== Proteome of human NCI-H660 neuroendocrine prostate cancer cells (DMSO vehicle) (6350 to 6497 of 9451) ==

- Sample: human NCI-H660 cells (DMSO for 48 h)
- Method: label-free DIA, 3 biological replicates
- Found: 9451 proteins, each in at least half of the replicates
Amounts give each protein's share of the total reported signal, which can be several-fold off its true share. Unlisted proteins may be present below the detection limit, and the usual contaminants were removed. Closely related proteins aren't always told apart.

Pleckstrin homology domain-containing family A member 2 (PLEKHA2): 11 ppm; Peroxisomal succinyl-coenzyme A thioesterase (ACOT4): 11 ppm; Actin remodeling regulator NHS (NHS): 11 ppm; AT-rich interactive domain-containing protein 3A (ARID3A): 11 ppm; DDB1- and CUL4-associated factor 15 (DCAF15): 11 ppm; Mitochondrial S-adenosylmethionine carrier protein (SLC25A26): 11 ppm; Katanin p60 ATPase-containing subunit A1 (KATNA1): 11 ppm; Probable JmjC domain-containing histone demethylation protein 2C (JMJD1C): 11 ppm; Coiled-coil domain-containing protein 117 (CCDC117): 11 ppm; C2 domain-containing protein 3 (C2CD3): 11 ppm; Collagen alpha-1(VI) chain (COL6A1): 11 ppm; RNA 2'-O-methyltransferase FBLL1 (FBLL1): 11 ppm; Protein S100-A13 (S100A13): 11 ppm; Multiple PDZ domain protein (MPDZ): 11 ppm; Integrator complex assembly factor WDR73 (WDR73): 11 ppm; Zinc finger protein 33A (ZNF33A): 11 ppm; General transcription factor II-I repeat domain-containing protein 1 (GTF2IRD1): 11 ppm; Adenine DNA glycosylase (MUTYH): 11 ppm.
Actin-binding LIM protein 1 (ABLIM1): 11 ppm; Oxysterol-binding protein 2 (OSBP2): 11 ppm; Pre-mRNA-processing factor 40 homolog B (PRPF40B): 11 ppm; Male-enhanced antigen 1 (MEA1): 11 ppm; UDP-GalNAc:beta-1,3-N-acetylgalactosaminyltransferase 1 (B3GALNT1): 11 ppm; KxDL motif-containing protein 1 (KXD1): 11 ppm; SWI/SNF-related matrix-associated actin-dependent regulator of chromatin subfamily D member 3 (SMARCD3): 11 ppm; Splicing factor, arginine/serine-rich 19 (SCAF1): 11 ppm; Telomerase-binding protein EST1A (SMG6): 11 ppm; Protein FAM234A (FAM234A): 11 ppm; Anaphase-promoting complex subunit 10 (ANAPC10): 11 ppm; DnaJ homolog subfamily C member 1 (DNAJC1): 11 ppm; Monocarboxylate transporter 2 (SLC16A7): 11 ppm; Gamma-tubulin complex component 6 (TUBGCP6): 11 ppm; Serine/threonine-protein kinase BRSK1 (BRSK1): 11 ppm; Zinc finger protein 319 (ZNF319): 11 ppm; Carboxypeptidase Q (CPQ): 11 ppm; Histone chaperone ASF1A (ASF1A): 11 ppm.
RCC1 domain-containing protein 1 (RCCD1): 11 ppm; Polycomb group RING finger protein 2 (PCGF2): 11 ppm; Rotatin (RTTN): 11 ppm; 2-5A-dependent ribonuclease (RNASEL): 11 ppm; Sentrin-specific protease 8 (SENP8): 11 ppm; Ectonucleoside triphosphate diphosphohydrolase 8 (ENTPD8): 11 ppm; Zinc finger protein 593 (ZNF593): 11 ppm; Trinucleotide repeat-containing gene 6B protein (TNRC6B): 11 ppm; Protein kinase C zeta type (PRKCZ): 11 ppm; TraB domain-containing protein (TRABD): 11 ppm; Polycomb protein SCMH1 (SCMH1): 11 ppm; Zinc finger protein 443 (ZNF443): 11 ppm; Transmembrane protein 222 (TMEM222): 11 ppm; DNA-(apurinic or apyrimidinic site) endonuclease 2 (APEX2): 11 ppm; Terminal nucleotidyltransferase 5A (TENT5A): 11 ppm; Tyrosine-protein kinase ABL2 (ABL2): 11 ppm; Nicotinamide riboside kinase 1 (NMRK1): 11 ppm; Plexin-B1 (PLXNB1): 11 ppm.
ER lumen protein-retaining receptor 1 (KDELR1): 11 ppm; Sarcosine dehydrogenase, mitochondrial (SARDH): 11 ppm; Putative protein C3P1 (C3P1): 11 ppm; Unconventional myosin-X (MYO10): 11 ppm; Protein FAN (NSMAF): 11 ppm; Phosphoglucomutase-like protein 5 (PGM5): 11 ppm; Doublecortin domain-containing protein 2 (DCDC2): 11 ppm; Serine/threonine-protein kinase D3 (PRKD3): 11 ppm; Bromodomain adjacent to zinc finger domain protein 2B (BAZ2B): 11 ppm; Zinc finger protein 64 (ZFP64): 11 ppm; Long-chain-fatty-acid--CoA ligase 6 (ACSL6): 11 ppm; AarF domain-containing protein kinase 1 (ADCK1): 11 ppm; N-acylneuraminate-9-phosphatase (NANP): 11 ppm; Cholinephosphotransferase 1 (CHPT1): 11 ppm; Caspase-2 (CASP2): 11 ppm; Sentrin-specific protease 2 (SENP2): 11 ppm; STAGA complex 65 subunit gamma (SUPT7L): 11 ppm; Ras-specific guanine nucleotide-releasing factor RalGPS2 (RALGPS2): 11 ppm.
Myomegalin (PDE4DIP): 11 ppm; Katanin p60 ATPase-containing subunit A-like 1 (KATNAL1): 11 ppm; Proteoglycan 4 (PRG4): 11 ppm; AMSH-like protease (STAMBPL1): 11 ppm; Arylsulfatase B (ARSB): 11 ppm; N-sulphoglucosamine sulphohydrolase (SGSH): 10 ppm; Glucose-induced degradation protein 4 homolog (GID4): 10 ppm; Putative RNA polymerase II subunit B1 CTD phosphatase RPAP2 (RPAP2): 10 ppm; Transcription factor 19 (TCF19): 10 ppm; 5-taurinomethyluridine-[tRNA] synthase subunit MTO1, mitochondrial (MTO1): 10 ppm; Ligand of Numb protein X 2 (LNX2): 10 ppm; Zinc finger and SCAN domain-containing protein 18 (ZSCAN18): 10 ppm; Insulinoma-associated protein 1 (INSM1): 10 ppm; Transcription factor 7-like 2 (TCF7L2): 10 ppm; DNA replication complex GINS protein SLD5 (GINS4): 10 ppm; Myosin phosphatase Rho-interacting protein (MPRIP): 10 ppm; Homeobox protein SIX1 (SIX1): 10 ppm; V-type proton ATPase subunit B, kidney isoform (ATP6V1B1): 10 ppm.
AN1-type zinc finger protein 1 (ZFAND1): 10 ppm; Probable helicase senataxin (SETX): 10 ppm; Ras-associating and dilute domain-containing protein (RADIL): 10 ppm; Peroxisome biogenesis factor 10 (PEX10): 10 ppm; Mid1-interacting protein 1 (MID1IP1): 10 ppm; CUE domain-containing protein 1 (CUEDC1): 10 ppm; Cyclin-C (CCNC): 10 ppm; Threonine--tRNA ligase 2, cytoplasmic (TARS3): 10 ppm; Krueppel-like factor 10 (KLF10): 10 ppm; Pseudouridylate synthase RPUSD4, mitochondrial (RPUSD4): 10 ppm; Coiled-coil domain-containing protein 138 (CCDC138): 10 ppm; Abl interactor 2 (ABI2): 10 ppm; Proline and serine-rich protein 1 (PROSER1): 10 ppm; Selenocysteine insertion sequence-binding protein 2-like (SECISBP2L): 10 ppm; Rab proteins geranylgeranyltransferase component A 2 (CHML): 10 ppm; WD repeat-containing protein 41 (WDR41): 10 ppm; Protein OSCP1 (OSCP1): 10 ppm; Transcription termination factor 4, mitochondrial (MTERF4): 10 ppm.
Spermatogenesis-associated serine-rich protein 2 (SPATS2): 10 ppm; Zinc finger protein 195 (ZNF195): 10 ppm; Lysine-specific demethylase 5C (KDM5C): 10 ppm; NF-kappa-B inhibitor alpha (NFKBIA): 10 ppm; Protein N-lysine methyltransferase METTL21D (VCPKMT): 10 ppm; Zinc finger homeobox protein 3 (ZFHX3): 10 ppm; S-adenosylmethionine synthase isoform type-1 (MAT1A): 10 ppm; Nuclear factor of activated T-cells, cytoplasmic 1 (NFATC1): 10 ppm; Succinate dehydrogenase assembly factor 3, mitochondrial (SDHAF3): 10 ppm; Cellular tumor antigen p53 (TP53): 10 ppm; Fermitin family homolog 3 (FERMT3): 10 ppm; RB-associated KRAB zinc finger protein (RBAK): 10 ppm; Protein salvador homolog 1 (SAV1): 10 ppm; Plasma membrane calcium-transporting ATPase 2 (ATP2B2): 10 ppm; Interferon-induced helicase C domain-containing protein 1 (IFIH1): 10 ppm; SID1 transmembrane family member 2 (SIDT2): 10 ppm; Mitogen-activated protein kinase kinase kinase kinase 3 (MAP4K3): 10 ppm; Cytospin-B (SPECC1): 10 ppm.
ADP-ribosylation factor-like protein 13B (ARL13B): 10 ppm; S-adenosyl-L-methionine-dependent tRNA 4-demethylwyosine synthase TYW1 (TYW1): 10 ppm; Vacuolar ATPase assembly protein VMA22 (VMA22): 10 ppm; Nonsense-mediated mRNA decay factor SMG5 (SMG5): 10 ppm; RNA-binding protein NOB1 (NOB1): 10 ppm; Uncharacterized protein KIAA1671 (KIAA1671): 10 ppm; ARL14 effector protein (ARL14EP): 10 ppm; Sentrin-specific protease 6 (SENP6): 10 ppm; NADH dehydrogenase [ubiquinone] 1 beta subcomplex subunit 11, mitochondrial (NDUFB11): 10 ppm; tRNA pseudouridine(38/39) synthase (PUS3): 10 ppm; Angiotensin-converting enzyme (ACE): 10 ppm; Regulator of nonsense transcripts 3A (UPF3A): 10 ppm; RWD domain-containing protein 1 (RWDD1): 10 ppm; Bridge-like lipid transfer protein family member 3B (BLTP3B): 10 ppm; DNA-binding protein RFXANK (RFXANK): 10 ppm; FAD-linked sulfhydryl oxidase ALR (GFER): 10 ppm; Tubulin epsilon chain (TUBE1): 10 ppm; Paxillin (PXN): 10 ppm.
Protein TASOR 2 (TASOR2): 10 ppm; Zinc finger protein 462 (ZNF462): 10 ppm; E3 ubiquitin-protein ligase TRIM11 (TRIM11): 10 ppm; Sodium/bile acid cotransporter 7 (SLC10A7): 10 ppm.